GTP-binding protein YPT32/YPT11 (YPT32), Saccharomyces cerevisiae [P51996]

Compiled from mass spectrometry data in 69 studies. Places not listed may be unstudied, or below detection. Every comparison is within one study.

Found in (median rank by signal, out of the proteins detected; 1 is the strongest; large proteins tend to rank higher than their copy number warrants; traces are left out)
meiotic cells: rank 960 of 2600 (1 study)
cultured cells: rank 1300 of 3500 (57 studies, middle half 760 to 1900)
colonies: rank 1600 of 2500 (1 study)

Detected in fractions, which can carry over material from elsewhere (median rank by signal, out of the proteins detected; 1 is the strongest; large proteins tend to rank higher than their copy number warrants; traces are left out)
cultured cells, 6,000 g pellet: rank 250 of 4000 (1 study)
cultured cells, 12,000 g pellet: rank 240 of 3600 (1 study)
cultured cells, 3,000 g pellet: rank 330 of 3900 (1 study)
cultured cells, 1,000 g pellet: rank 330 of 3900 (1 study)
cultured cells, 24,000 g pellet: rank 340 of 3400 (1 study)
cultured cells, vacuoles: rank 230 of 1600 (4 studies, 56 to 370)
cultured cells, mitochondria: rank 370 of 3300 (2 studies, 320 to 420)
cultured cells, vacuolar membrane: rank 330 of 2600 (1 study)
cultured cells, insoluble fraction: rank 400 of 3300 (1 study)
cultured cells, carbonate-washed membranes: rank 630 of 2900 (1 study)
cultured cells, ER membranes, Elo3 immunoisolation: rank 540 of 2100 (1 study)
cultured cells, ER membranes, Rtn1 immunoisolation: rank 480 of 1600 (1 study)
cultured cells, 78,000 g pellet: rank 770 of 2800 (1 study)

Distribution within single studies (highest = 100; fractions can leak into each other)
fractions of cultured cells: ER membranes, Rtn1 immunoisolation 100, carbonate-washed membranes 54, crude membranes 22, whole 13
fractions of cultured cells: 6,000 g pellet 100, 3,000 g pellet 93, 1,000 g pellet 88, 12,000 g pellet 82, down to cytosol 5

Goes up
12 °C vs 30 °C — Saccharomyces cerevisiae bioethanol strain Ethanol Red grown in anaerobic glucose-limited chemostats — 2.2× (n=3)
2 ug/ml tunicamycin (3 h) vs untreated — whole-cell homogenate of Saccharomyces cerevisiae (strain SSY122) cells grown in SCD medium — 1.6× (n=3)

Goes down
nitrogen limitation (C/N 30) vs carbon limitation — Saccharomyces cerevisiae chemostat cultures at dilution rate 0.2 per hour — 1.7× (n=2)
nitrogen limitation (C/N 50) vs carbon limitation — Saccharomyces cerevisiae chemostat cultures at dilution rate 0.2 per hour — 1.5× (n=2)
desiccated and rehydrated soluble fraction vs total lysate — clarified lysate of Saccharomyces cerevisiae BY4742 cells from log-phase culture — 1.5× (n=3)
strain YSy764 vs wild-type BY4741, both in SC medium — Saccharomyces cerevisiae cells — 1.5× (n=3)

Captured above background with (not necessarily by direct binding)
intermembrane space APEX vs no APEX, wild type — streptavidin pull-downs of biotinylated proteins from isolated mitochondria of Saccharomyces cerevisiae — quantified only in WT IMS-APEX (n=4)

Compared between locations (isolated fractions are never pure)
Elo3-isolated ER membranes vs whole cell lysate — Saccharomyces cerevisiae cells expressing Elo3 bait grown in SCD complete medium — 9.3× higher (n=3)
Rtn1-isolated ER membranes vs whole cell lysate — Saccharomyces cerevisiae cells expressing Rtn1 bait grown in SCD complete medium — 8.4× higher (n=3)

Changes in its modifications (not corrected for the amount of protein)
S44 phosphorylation (P51996): heat shock vs exponential growth, both untreated — Saccharomyces cerevisiae cells grown in SD medium — 2.4× higher (n=3)
S44 phosphorylation (P51996): starvation vs exponential growth — Saccharomyces cerevisiae BY4741 cells — 3.3× lower (n=2)